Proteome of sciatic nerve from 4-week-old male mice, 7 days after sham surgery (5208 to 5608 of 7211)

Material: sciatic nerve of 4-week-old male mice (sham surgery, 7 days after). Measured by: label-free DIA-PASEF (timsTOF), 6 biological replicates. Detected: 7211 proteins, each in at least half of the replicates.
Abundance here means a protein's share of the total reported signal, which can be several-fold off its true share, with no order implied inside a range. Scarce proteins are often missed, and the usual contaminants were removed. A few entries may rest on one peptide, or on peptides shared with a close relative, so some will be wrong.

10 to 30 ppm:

| Gene | Name |
| --- | --- |
| Abcb6 | ATP-binding cassette sub-family B member 6 |
| Abtb2 | Ankyrin repeat and BTB/POZ domain-containing protein 2 |
| Ace2 | Angiotensin-converting enzyme 2 |
| Adam15 | Disintegrin and metalloproteinase domain-containing protein 15 |
| Adcy9 | Adenylate cyclase type 9 |
| Adgrf5 | Adhesion G protein-coupled receptor F5 |
| Adgrg6 | Adhesion G-protein coupled receptor G6 |
| Ago3 | Protein argonaute-3 |
| Agtpbp1 | Cytosolic carboxypeptidase 1 |
| Akt1s1 | Proline-rich AKT1 substrate 1 |
| Alg10b | Dol-P-Glc:Glc(2)Man(9)GlcNAc(2)-PP-Dol alpha-1,2-glucosyltransferase |
| Ang | Angiogenin |
| Ankzf1 | tRNA endonuclease ANKZF1 |
| Aox1 | Aldehyde oxidase 1 |
| Aph1a | Gamma-secretase subunit APH-1A |
| Aplp2 | Amyloid beta precursor like protein 2 |
| Apobr | Apolipoprotein B receptor |
| Arfgef3 | Brefeldin A-inhibited guanine nucleotide-exchange protein 3 |
| Arhgap21 | Rho GTPase-activating protein 21 |
| Arhgap45 | Rho GTPase-activating protein 45 |
| Arhgef10l | Rho guanine nucleotide exchange factor 10-like protein |
| Arid1b | AT-rich interactive domain-containing protein 1B |
| Atf7ip | Activating transcription factor 7-interacting protein 1 |
| Atg2b | Autophagy-related protein 2 homolog B |
| Atp6ap2 | Renin receptor |
| Atp6v0a2 | V-type proton ATPase 116 kDa subunit a 2 |
| Atp8a2 | Phospholipid-transporting ATPase IB |
| Atpaf1 | ATP synthase mitochondrial F1 complex assembly factor 1 |
| Bbs1 | BBSome complex member BBS1 |
| Bbs2 | BBSome complex member BBS2 |
| Bcar1 | Breast cancer anti-estrogen resistance protein 1 |
| Bckdhb | 2-oxoisovalerate dehydrogenase subunit beta, mitochondrial |
| Bcl2l2 | Bcl-2-like protein 2 |
| Birc2 | Baculoviral IAP repeat-containing protein 2 |
| Bmpr1a | Bone morphogenetic protein receptor type-1A |
| Borcs6 | BLOC-1-related complex subunit 6 |
| Bsdc1 | BSD domain-containing protein 1 |
| C1galt1 | Glycoprotein-N-acetylgalactosamine 3-beta-galactosyltransferase 1 |
| Camlg | Guided entry of tail-anchored proteins factor CAMLG |
| Camsap2 | Calmodulin-regulated spectrin-associated protein 2 |
| Carmil1 | F-actin-uncapping protein LRRC16A |
| Cars2 | Probable cysteine--tRNA ligase, mitochondrial |
| Casp12 | Caspase-12 |
| Casp7 | Caspase-7 |
| Ccdc51 | Mitochondrial potassium channel |
| Ccdc88a | Girdin |
| Ccdc91 | Coiled-coil domain-containing protein 91 |
| Cd38 | ADP-ribosyl cyclase/cyclic ADP-ribose hydrolase 1 |
| Cd5l | CD5 antigen-like |
| Cdc123 | Translation initiation factor eIF2 assembly protein |
| Cdc42ep2 | Cdc42 effector protein 2 |
| Cdk14 | Cyclin-dependent kinase 14 |
| Cdk17 | Cyclin-dependent kinase 17 |
| Cdk6 | Cyclin-dependent kinase 6 |
| Cdk7 | Cyclin-dependent kinase 7 |
| Cdkn1c | Cyclin-dependent kinase inhibitor 1C |
| Celsr3 | Cadherin EGF LAG seven-pass G-type receptor 3 |
| Cenpa | Histone H3-like centromeric protein A |
| Cep97 | Centrosomal protein of 97 kDa |
| Chd1/Chd2/Chd7/… | Chromodomain-helicase-DNA-binding protein 1 |
| Chn1 | N-chimaerin |
| Chpt1 | Cholinephosphotransferase 1 |
| Clcn3 | H(+)/Cl(-) exchange transporter 3 |
| Clip3 | CAP-Gly domain-containing linker protein 3 |
| Cmtm7 | CKLF-like MARVEL transmembrane domain-containing protein 7 |
| Cnot2 | CCR4-NOT transcription complex subunit 2 |
| Cnot7 | CCR4-NOT transcription complex subunit 7 |
| Cog6 | Conserved oligomeric Golgi complex subunit 6 |
| Commd5 | COMM domain-containing protein 5 |
| Commd8 | COMM domain-containing protein 8 |
| Coq3 | Ubiquinone biosynthesis O-methyltransferase, mitochondrial |
| Coq6 | Ubiquinone biosynthesis monooxygenase COQ6, mitochondrial |
| Coq7 | NADPH-dependent 3-demethoxyubiquinone 3-hydroxylase, mitochondrial |
| Cox17 | Cytochrome c oxidase copper chaperone |
| Cox7a1 | Cytochrome c oxidase subunit 7A1, mitochondrial |
| Cox7a2l |  |
| Cplx2 | Complexin-2 |
| Cpne5/Cpne8/Cpne9 | Copine-5 |
| Crtc1 | CREB-regulated transcription coactivator 1 |
| Crybb1 | Beta-crystallin B1 |
| Csnk1g3 | Casein kinase I isoform gamma-3 |
| Cstf1 | Cleavage stimulation factor subunit 1 |
| Cstf2 | Cleavage stimulation factor subunit 2 |
| Ctc1 | CST complex subunit CTC1 |
| Ctdp1 | RNA polymerase II subunit A C-terminal domain phosphatase |
| Ctif | CBP80/20-dependent translation initiation factor |
| Cuedc1 | CUE domain-containing protein 1 |
| Cutc | Copper homeostasis protein cutC homolog |
| Cux1 |  |
| Cwc22 | Pre-mRNA-splicing factor CWC22 homolog |
| Cyp2d10/Cyp2d11/Cyp2d26 | Cytochrome P450 2D10 |
| Cyp2f2 | Cytochrome P450 2F2 |
| Cyp2s1 | Cytochrome P450 2S1 |
| Cyth4 | Cytohesin-4 |
| Dbh | Dopamine beta-hydroxylase |
| Dcaf11 | DDB1- and CUL4-associated factor 11 |
| Dcaf13 | DDB1- and CUL4-associated factor 13 |
| Dgka | Diacylglycerol kinase alpha |
| Dhx58 | ATP-dependent RNA helicase DHX58 |
| Dmac2l | ATP synthase subunit s, mitochondrial |
| Dmxl1 | DmX-like protein 1 |
| Dnajb14 | DnaJ homolog subfamily B member 14 |
| Dnajc25 | DnaJ homolog subfamily C member 25 |
| Dnase1l1 | Deoxyribonuclease-1-like 1 |
| Dnmt3a | DNA (cytosine-5)-methyltransferase 3A |
| Dnttip1 | Deoxynucleotidyltransferase terminal-interacting protein 1 |
| Dnttip2 | Deoxynucleotidyltransferase terminal-interacting protein 2 |
| Dock8 | Dedicator of cytokinesis protein 8 |
| Dpf2 | Zinc finger protein ubi-d4 |
| Dpy19l1 | Protein C-mannosyl-transferase DPY19L1 |
| Dstyk | Dual serine/threonine and tyrosine protein kinase |
| Dusp22 | Dual specificity protein phosphatase 22 |
| Efnb2 | Ephrin-B2 |
| Efnb3 | Ephrin-B3 |
| Efr3b | Protein EFR3 homolog B |
| Elp6 | Elongator complex protein 6 |
| Eogt | EGF domain-specific O-linked N-acetylglucosamine transferase |
| Epn3 | Epsin-3 |
| Erbb2 | Receptor tyrosine-protein kinase erbB-2 |
| Exoc6 | Exocyst complex component 6 |
| Exog | Nuclease EXOG, mitochondrial |
| Exosc2 | Exosome complex component RRP4 |
| Exosc4 | Exosome complex component RRP41 |
| Extl2 | Exostosin-like 2 |
| Fam20b | Glycosaminoglycan xylosylkinase |
| Fez1 | Fasciculation and elongation protein zeta-1 |
| Fgd2 | FYVE, RhoGEF and PH domain-containing protein 2 |
| Fndc8/Tbcd | Fibronectin type III domain-containing protein 8 |
| Focad | Focadhesin |
| Fto | Alpha-ketoglutarate-dependent dioxygenase FTO |
| Ftsj3 | pre-rRNA 2'-O-ribose RNA methyltransferase FTSJ3 |
| Fxn | Frataxin, mitochondrial |
| Fyco1 | FYVE and coiled-coil domain-containing protein 1 |
| Galt | Galactose-1-phosphate uridylyltransferase |
| Gcc1 | GRIP and coiled-coil domain-containing protein 1 |
| Gcc2 | GRIP and coiled-coil domain-containing protein 2 |
| Gga2 | ADP-ribosylation factor-binding protein GGA2 |
| Gnl3 | Guanine nucleotide-binding protein-like 3 |
| Golph3l | Golgi phosphoprotein 3-like |
| Grk5/Grk6 | G protein-coupled receptor kinase 5 |
| Grwd1 | Glutamate-rich WD repeat-containing protein 1 |
| Gsdme | Gasdermin-E |
| Gstm6 | Glutathione S-transferase Mu 6 |
| Gtf2b | Transcription initiation factor IIB |
| Gtf2e1 | General transcription factor IIE subunit 1 |
| Gtf3c1 | General transcription factor 3C polypeptide 1 |
| Gtf3c4 | General transcription factor 3C polypeptide 4 |
| Haghl | Hydroxyacylglutathione hydrolase-like protein |
| Hdac4 | Histone deacetylase 4 |
| Heatr5b | HEAT repeat-containing protein 5B |
| Heg1 | Protein HEG homolog 1 |
| Hexim1 | Protein HEXIM1 |
| Hscb | Iron-sulfur cluster co-chaperone protein HscB |
| Hsd3b7 | 3 beta-hydroxysteroid dehydrogenase type 7 |
| Hspb2 | Heat shock protein beta-2 |
| Hspb7 | Heat shock protein beta-7 |
| Ice1/Xpnpep1 | Little elongation complex subunit 1 |
| Ier3ip1 | Immediate early response 3-interacting protein 1 |
| Ifih1 | Interferon-induced helicase C domain-containing protein 1 |
| Impa2 | Inositol monophosphatase 2 |
| Impdh1 | Inosine-5'-monophosphate dehydrogenase 1 |
| IntS13 | Integrator complex subunit 13 |
| Ip6k1 | Inositol hexakisphosphate kinase 1 |
| Ipo13 | Importin-13 |
| Irf2bp1 | Interferon regulatory factor 2-binding protein 1 |
| Irf2bpl | Probable E3 ubiquitin-protein ligase IRF2BPL |
| Itga3 | Integrin alpha-3 |
| Kalrn/Trio | Kalirin |
| Kat7 | Histone acetyltransferase KAT7 |
| Kcnj13 | Inward rectifier potassium channel 13 |
| Kctd10 | BTB/POZ domain-containing adapter for CUL3-mediated RhoA degradation protein 3 |
| Kera | Keratocan |
| Kiaa2013 | Uncharacterized protein KIAA2013 |
| Kif1c | Kinesin-like protein KIF1C |
| Kyat1 | Kynurenine--oxoglutarate transaminase 1 |
| Lcat | Phosphatidylcholine-sterol acyltransferase |
| Ldlrap1 | Low density lipoprotein receptor adapter protein 1 |
| Lhfpl2 | LHFPL tetraspan subfamily member 2 protein |
| Limk2 | LIM domain kinase 2 |
| Lmbrd1 | Lysosomal cobalamin transport escort protein LMBD1 |
| Lpin1 | Phosphatidate phosphatase LPIN1 |
| Lpxn | Leupaxin |
| Lrch1 | Leucine-rich repeat and calponin homology domain-containing protein 1 |
| Lrch4 | Leucine-rich repeat and calponin homology domain-containing protein 4 |
| Lrrc25 | Leucine-rich repeat-containing protein 25 |
| Lrrk2 | Leucine-rich repeat serine/threonine-protein kinase 2 |
| Lsg1 | Large subunit GTPase 1 homolog |
| Ltc4s | Leukotriene C4 synthase |
| Ltn1 | E3 ubiquitin-protein ligase listerin |
| Lynx1 | Ly-6/neurotoxin-like protein 1 |
| Lyrm4 | LYR motif-containing protein 4 |
| Madd | MAP kinase-activating death domain protein |
| Mapk8ip1 | C-Jun-amino-terminal kinase-interacting protein 1 |
| Marveld1 | MARVEL domain-containing protein 1 |
| Mbnl2 | Muscleblind-like protein 2 |
| Meox1/Meox2 | Homeobox protein MOX-1 |
| Mettl3 | N(6)-adenosine-methyltransferase catalytic subunit METTL3 |
| Mix23 | Protein MIX23 |
| Mmtag2 | Multiple myeloma tumor-associated protein 2 homolog |
| Mocs3 | Adenylyltransferase and sulfurtransferase MOCS3 |
| Mpp7 | MAGUK p55 subfamily member 7 |
| Mpzl2 | Myelin protein zero-like protein 2 |
| Mrpl18 | Large ribosomal subunit protein uL18m |
| Mrpl21 | Large ribosomal subunit protein bL21m |
| Mrpl4 | Large ribosomal subunit protein uL4m |
| Mrpl48 | Large ribosomal subunit protein mL48 |
| Mrpl55 | Large ribosomal subunit protein mL55 |
| Mrps10 | Small ribosomal subunit protein uS10m |
| Mrps28 | Small ribosomal subunit protein bS1m |
| Mrps6 | Small ribosomal subunit protein bS6m |
| Mrps7 | Small ribosomal subunit protein uS7m |
| Mrs2 | Magnesium transporter MRS2 homolog, mitochondrial |
| Mrto4 | mRNA turnover protein 4 homolog |
| Msrb2 | Methionine-R-sulfoxide reductase B2, mitochondrial |
| Mthfr | Methylenetetrahydrofolate reductase (NADPH) |
| Mtif2 | Translation initiation factor IF-2, mitochondrial |
| Mtmr10 | Myotubularin-related protein 10 |
| Mtmr3 | Phosphatidylinositol-3,5-bisphosphate 3-phosphatase MTMR3 |
| Mtpap | Poly(A) RNA polymerase, mitochondrial |
| Mycbp2 | E3 ubiquitin-protein ligase MYCBP2 |
| Myo3b | Myosin-IIIb |
| Naa30 | N-alpha-acetyltransferase 30 |
| Nat10 | RNA cytidine acetyltransferase |
| Nat9 | Alpha/beta-tubulin-N-acetyltransferase 9 |
| Nav1 | Neuron navigator 1 |
| Ncor2 | Nuclear receptor corepressor 2 |
| Ndufaf4 | NADH dehydrogenase [ubiquinone] 1 alpha subcomplex assembly factor 4 |
| Nelfcd | Negative elongation factor D |
| Nf2 | Merlin |
| Nfyb | Nuclear transcription factor Y subunit beta |
| Nfyc | Nuclear transcription factor Y subunit gamma |
| Nifk | MKI67 FHA domain-interacting nucleolar phosphoprotein |
| Nod1 | Nucleotide-binding oligomerization domain-containing protein 1 |
| Nop2 | 28S rRNA (cytosine-C(5))-methyltransferase |
| Ntrk3 | NT-3 growth factor receptor |
| Nxt1 | NTF2-related export protein 1 |
| Oas3 | 2'-5'-oligoadenylate synthase 3 |
| Oasl2 | 2'-5'-oligoadenylate synthase-like protein 2 |
| Opa3 | Optic atrophy 3 protein homolog |
| Ophn1 | Oligophrenin-1 |
| Otulin | Ubiquitin thioesterase otulin |
| Padi4 | Protein-arginine deiminase type-4 |
| Parp14 | Protein mono-ADP-ribosyltransferase PARP14 |
| Pbrm1 | Protein polybromo-1 |
| Pcif1 | mRNA (2'-O-methyladenosine-N(6)-)-methyltransferase |
| Pcm1 | Pericentriolar material 1 protein |
| Pde1a | Dual specificity calcium/calmodulin-dependent 3',5'-cyclic nucleotide phosphodiesterase 1A |
| Pdlim2 | PDZ and LIM domain protein 2 |
| Pes1 | Pescadillo homolog |
| Pex13 | Peroxisomal membrane protein PEX13 |
| Pex16 | Peroxisomal membrane protein PEX16 |
| Pfkfb2 | 6-phosphofructo-2-kinase/fructose-2,6-bisphosphatase 2 |
| Phax | Phosphorylated adapter RNA export protein |
| Phf11 | PHD finger protein 11 |
| Phip | PH-interacting protein |
| Pid1 | PTB-containing, cubilin and LRP1-interacting protein |
| Pik3ap1 | Phosphoinositide 3-kinase adapter protein 1 |
| Pik3ca | Phosphatidylinositol 4,5-bisphosphate 3-kinase catalytic subunit alpha isoform |
| Pip4p2 | Type 2 phosphatidylinositol 4,5-bisphosphate 4-phosphatase |
| Pirt | Phosphoinositide-interacting protein |
| Pisd | Phosphatidylserine decarboxylase proenzyme, mitochondrial |
| Pitpnm1 | Membrane-associated phosphatidylinositol transfer protein 1 |
| Pkig | cAMP-dependent protein kinase inhibitor gamma |
| Plcl1 | Inactive phospholipase C-like protein 1 |
| Pld2 | Phospholipase D2 |
| Plekha1 | Pleckstrin homology domain-containing family A member 1 |
| Plekha2 | Pleckstrin homology domain-containing family A member 2 |
| Plin2 | Perilipin-2 |
| Plxna4 | Plexin-A4 |
| Plxnd1 | Plexin-D1 |
| Pnpla6 | Patatin-like phospholipase domain-containing protein 6 |
| Polb | DNA polymerase beta |
| Ppfia3 | Liprin-alpha-3 |
| Ppif | Peptidyl-prolyl cis-trans isomerase F, mitochondrial |
| Ppl | Periplakin |
| Ppp1r1b | Protein phosphatase 1 regulatory subunit 1B |
| Ppp3cc | Serine/threonine-protein phosphatase 2B catalytic subunit gamma isoform |
| Ppp4r2 | Serine/threonine-protein phosphatase 4 regulatory subunit 2 |
| Prkd1/Prkd3 | Serine/threonine-protein kinase D1 |
| Psd3 | PH and SEC7 domain-containing protein 3 |
| Psmg3 | Proteasome assembly chaperone 3 |
| Pstpip2 | Proline-serine-threonine phosphatase-interacting protein 2 |
| Ptprm | Receptor-type tyrosine-protein phosphatase mu |
| Ptx3 | Pentraxin-related protein PTX3 |
| Pwp1 | Periodic tryptophan protein 1 homolog |
| Qpctl | Glutaminyl-peptide cyclotransferase-like protein |
| Rab30 | Ras-related protein Rab-30 |
| Rab9b | Ras-related protein Rab-9B |
| Rabgap1l | Rab GTPase-activating protein 1-like |
| Rapgef2 | Rap guanine nucleotide exchange factor 2 |
| Rasa2 | Ras GTPase-activating protein 2 |
| Rbm27 | RNA-binding protein 27 |
| Rbm7 | RNA-binding protein 7 |
| Rcbtb2 | RCC1 and BTB domain-containing protein 2 |
| Rcor3 | REST corepressor 3 |
| Rcsd1 | CapZ-interacting protein |
| Retn | Resistin |
| Retreg2 | Reticulophagy regulator 2 |
| Rgs6/Rgs7 | Regulator of G-protein signaling 6 |
| Rin3 | Ras and Rab interactor 3 |
| Rnasel | 2-5A-dependent ribonuclease |
| Rnd3 | Rho-related GTP-binding protein RhoE |
| Rpf2 | Ribosome production factor 2 homolog |
| Rpl7l1 | Large ribosomal subunit protein uL30-like 1 |
| Rps6ka5 | Ribosomal protein S6 kinase alpha-5 |
| Rragb | Ras-related GTP-binding protein B |
| Rrm1 | Ribonucleoside-diphosphate reductase large subunit |
| Rrm2/Rrm2b | Ribonucleoside-diphosphate reductase subunit M2 |
| Rrp9 | U3 small nucleolar RNA-interacting protein 2 |
| Ryr1 | Ryanodine receptor 1 |
| Saal1 | Protein SAAL1 |
| Sash3 | SAM and SH3 domain-containing protein 3 |
| Scn3a/Scn9a | Sodium channel protein type 3 subunit alpha |
| Scn4b | Sodium channel regulatory subunit beta-4 |
| Scn9a | Sodium channel protein type 9 subunit alpha |
| Sdk1 | Protein sidekick-1 |
| Sec61a2 | Protein transport protein Sec61 subunit alpha isoform 2 |
| Selenoh | Selenoprotein H |
| Sh3bp5l | SH3 domain-binding protein 5-like |
| Shfl | Shiftless antiviral inhibitor of ribosomal frameshifting protein homolog |
| Skt | Sickle tail protein |
| Slc12a6 | Solute carrier family 12 member 6 |
| Slc29a3 | Equilibrative nucleoside transporter 3 |
| Slc30a1 | Proton-coupled zinc antiporter SLC30A1 |
| Slc35a1 | CMP-sialic acid transporter |
| Slc35a3 | UDP-N-acetylglucosamine transporter |
| Slc38a10 | Solute carrier family 38 member 10 |
| Slc49a4 | Solute carrier family 49 member 4 |
| Slc5a3 | Sodium/myo-inositol cotransporter |
| Smad1/Smad5 | Mothers against decapentaplegic homolog 1 |
| Smc4 | Structural maintenance of chromosomes protein 4 |
| Smg1 | Serine/threonine-protein kinase SMG1 |
| Smg6 | Telomerase-binding protein EST1A |
| Snx33 | Sorting nexin-33 |
| Sp110 | Sp110 nuclear body protein |
| Spata13 | Spermatogenesis-associated protein 13 |
| Spon2 | Spondin-2 |
| Srp19 | Signal recognition particle 19 kDa protein |
| Srpk1 | SRSF protein kinase 1 |
| Srxn1 | Sulfiredoxin-1 |
| Stk11 | Serine/threonine-protein kinase STK11 |
| Strada | STE20-related kinase adapter protein alpha |
| Sugp1 | SURP and G-patch domain-containing protein 1 |
| Supv3l1 | ATP-dependent RNA helicase SUPV3L1, mitochondrial |
| Syde1 | Rho GTPase-activating protein SYDE1 |
| Szrd1 | SUZ RNA-binding domain-containing |
| Tab2 | TGF-beta-activated kinase 1 and MAP3K7-binding protein 2 |
| Tamm41 | Phosphatidate cytidylyltransferase, mitochondrial |
| Tanc2 | Protein TANC2 |
| Tbc1d9/Tbc1d9b | TBC1 domain family member 9 |
| Tbpl1 | TATA box-binding protein-like 1 |
| Tcaf2 | TRPM8 channel-associated factor 2 |
| Tenm2 | Teneurin-2 |
| Tgfbrap1 | Transforming growth factor-beta receptor-associated protein 1 |
| Tgoln1 | Trans-Golgi network integral membrane protein 1 |
| Tgtp1/Tgtp2 | T-cell-specific guanine nucleotide triphosphate-binding protein 1 |
| Thoc7 | THO complex subunit 7 homolog |
| Timm21 | Mitochondrial import inner membrane translocase subunit Tim21 |
| Timmdc1 | Complex I assembly factor TIMMDC1, mitochondrial |
| Tle3 | Transducin-like enhancer protein 3 |
| Tlr3 | Toll-like receptor 3 |
| Tmcc3 | Transmembrane and coiled-coil domain protein 3 |
| Tmem192 | Transmembrane protein 192 |
| Tmem223 | Transmembrane protein 223 |
| Tmem9b | Transmembrane protein 9B |
| Tpst1 | Protein-tyrosine sulfotransferase 1 |
| Trdn | Triadin |
| Trim12a | Tripartite motif-containing protein 12A |
| Tsr1 | Pre-rRNA-processing protein TSR1 homolog |
| Ttc27 | Tetratricopeptide repeat protein 27 |
| Ttc39b | Tetratricopeptide repeat protein 39B |
| Ttyh2 | Protein tweety homolog 2 |
| Txndc15 | Thioredoxin domain-containing protein 15 |
| Txnrd3 | Thioredoxin reductase 3 |
| Ubac1 | Ubiquitin-associated domain-containing protein 1 |
| Ubap2 | Ubiquitin-associated protein 2 |
| Ube2e2/Ube2e3 | Ubiquitin-conjugating enzyme E2 E2 |
| Ubp1 | Upstream-binding protein 1 |
| Ubtd2 | Ubiquitin domain-containing protein 2 |
| Uck1/Uck2 | Uridine-cytidine kinase 1 |
| Urm1 | Ubiquitin-related modifier 1 |
| Usp19 | Ubiquitin carboxyl-terminal hydrolase 19 |
| Utp15 | U3 small nucleolar RNA-associated protein 15 homolog |
| Uvrag | UV radiation resistance-associated protein |
| Vps37c | Vacuolar protein sorting-associated protein 37C |
| Wapl | Wings apart-like protein homolog |
| Was | Actin nucleation-promoting factor WAS |
| Wasf1 | Actin-binding protein WASF1 |
| Washc3 | WASH complex subunit 3 |
| Wdfy4 | WD repeat- and FYVE domain-containing protein 4 |
| Wdr12 | Ribosome biogenesis protein WDR12 |
| Wdr41 | WD repeat-containing protein 41 |
| Wdr43 | WD repeat-containing protein 43 |
| Wipf1 | WAS/WASL-interacting protein family member 1 |
| Xrcc4 | DNA repair protein XRCC4 |
| Yif1a | Protein YIF1A |
| Ythdc1 | YTH domain-containing protein 1 |
| Ythdf2 | YTH domain-containing family protein 2 |
| Zc3h11a | Zinc finger CCCH domain-containing protein 11A |
| Zhx2 | Zinc fingers and homeoboxes protein 2 |
| Zswim8 | Zinc finger SWIM domain-containing protein 8 |